**Helicobacter pylori membrane-enriched fraction: acidic pH 5 versus neutral pH 7 culture**

Helicobacter pylori was grown in vitro at pH 5 or at pH 7. After sonication and ultracentrifugation, the insoluble, membrane-enriched fraction was dissolved in RIPA buffer. Many pH-responsive genes in this bacterium are controlled by the ArsRS two-component system, in which the sensor kinase ArsS phosphorylates the response regulator ArsR.

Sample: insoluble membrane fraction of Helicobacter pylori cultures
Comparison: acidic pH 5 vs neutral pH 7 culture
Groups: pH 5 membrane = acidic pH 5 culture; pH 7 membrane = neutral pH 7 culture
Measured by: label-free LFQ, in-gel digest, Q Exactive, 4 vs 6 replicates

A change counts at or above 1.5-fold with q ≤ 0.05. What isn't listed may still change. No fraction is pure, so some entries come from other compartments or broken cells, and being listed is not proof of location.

Of 874 proteins compared, 18 were higher and 16 lower in “pH 5 membrane” than in “pH 7 membrane”.

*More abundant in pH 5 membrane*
Id	Protein name	Factor	q
HP1117	conserved hypothetical secreted protein {Helicobacter pylori 26695}	18x	0.03
HP0232	secreted protein involved in flagellar motility {Helicobacter pylori 26695}	13x	0.0004
HP1238	aliphatic amidase (aimE) {Helicobacter pylori 26695}	12x	0.001
HP0653	nonheme iron-containing ferritin (pfr) {Helicobacter pylori 26695}	10x	0.004
HP1406	biotin synthetase (bioB) [2.8.1.6] {Helicobacter pylori 26695}	9.6x	0.0002
HP0233	conserved hypothetical protein {Helicobacter pylori 26695}	6.4x	0.04
HP1292	ribosomal protein L17 (rplQ) {Helicobacter pylori 26695}	6.3x	0.03
HP0203	hypothetical protein {Helicobacter pylori 26695}	6.1x	0.002
HP0080	hypothetical protein {Helicobacter pylori 26695}	5.2x	0.009
HP1457	hypothetical protein {Helicobacter pylori 26695}	3.7x	0.008
HP1222	D-lactate dehydrogenase (dld) {Helicobacter pylori 26695}	3.6x	0.004
HP1047	ribosome-binding factor A (rbfA) {Helicobacter pylori 26695}	3.6x	0.01
HP1461	cytochrome c551 peroxidase {Helicobacter pylori 26695}	3.6x	0.007
HP1095	IS605 transposase (tnpB) {Helicobacter pylori 26695}	2.7x	0.009
HP0129	hypothetical protein {Helicobacter pylori 26695}	2.5x	0.03
HP0373	conserved hypothetical protein {Helicobacter pylori 26695}	2.5x	0.05
HP1020	conserved hypothetical protein {Helicobacter pylori 26695}	2.5x	0.03
HP0130	hypothetical protein {Helicobacter pylori 26695}	2.4x	0.03

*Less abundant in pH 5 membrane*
Id	Description	Factor	q
HP0876	iron-regulated outer membrane protein (frpB) {Helicobacter pylori 26695}	9x	0.0003
HP1527	hypothetical protein {Helicobacter pylori 26695}	8.5x	0.001
HP1399	arginase (rocF) {Helicobacter pylori 26695}	8.2x	0.0002
HP0887	vacuolating cytotoxin {Helicobacter pylori 26695}	7.7x	0.001
HP0025	outer membrane protein (omp2) {Helicobacter pylori 26695}	5.3x	0.002
HP1526	exodeoxyribonuclease (lexA) [3.1.11.2] {Helicobacter pylori 26695}	4.6x	0.009
HP0153	recombinase (recA) {Helicobacter pylori 26695}	3.8x	0.009
HP1588	conserved hypothetical protein {Helicobacter pylori 26695}	3.7x	0.01
HP0710	conserved hypothetical protein {Helicobacter pylori 26695}	3.2x	0.006
HP1168	carbon starvation protein (cstA) {Helicobacter pylori 26695}	3.2x	0.007
HP0056	delta-1-pyrroline-5-carboxylate dehydrogenase {Helicobacter pylori 26695}	3.1x	0.03
HP0639	conserved hypothetical protein {Helicobacter pylori 26695}	2.8x	0.05
HP1103	glucokinase (glk) {Helicobacter pylori 26695}	2.7x	0.05
HP0409	GMP synthase (guaA) {Helicobacter pylori 26695}	2.5x	0.03
HP1193	aldo-keto reductase, putative {Helicobacter pylori 26695}	2.1x	0.05
HP0665	oxygen-independent coproporphyrinogen III oxidase (hemN) {Helicobacter pylori 26695}	2.1x	0.05

The aliphatic amidase AmiE and the iron-storage ferritin Pfr are higher at pH 5. The vacuolating cytotoxin, the iron-regulated outer membrane protein FrpB (HP0876), Omp2, arginase and RecA are lower. Because this is a crude pellet, shifts in soluble proteins partly reflect how much cytoplasm was carried over into the fraction.